## MSMEG_3437 (Esterase family protein), Mycolicibacterium smegmatis

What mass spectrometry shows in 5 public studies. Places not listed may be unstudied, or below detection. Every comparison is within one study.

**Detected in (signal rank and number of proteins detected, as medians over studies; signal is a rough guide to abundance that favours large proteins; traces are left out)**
cultured cells: no. 910 of 2800 (5 studies, 640 to 1500)

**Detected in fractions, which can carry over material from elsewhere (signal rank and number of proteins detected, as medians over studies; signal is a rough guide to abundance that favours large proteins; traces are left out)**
cultured cells, ribosomes: no. 480 of 3100 (1 study)

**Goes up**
zinc-limited vs zinc-replete medium [Mycolicibacterium smegmatis mc2155 wild-type cultures]: quantified only in WT zinc-limited (n=3)

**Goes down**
altRP complement vs ΔaltRP mutant, both zinc-limited [Mycolicibacterium smegmatis mc2155 altRP deletion mutant complemented with altRP in trans cultures vs Mycolicibacterium smegmatis mc2155 altRP operon deletion mutant cultures]: quantified only in ΔaltRP zinc-limited (n=3)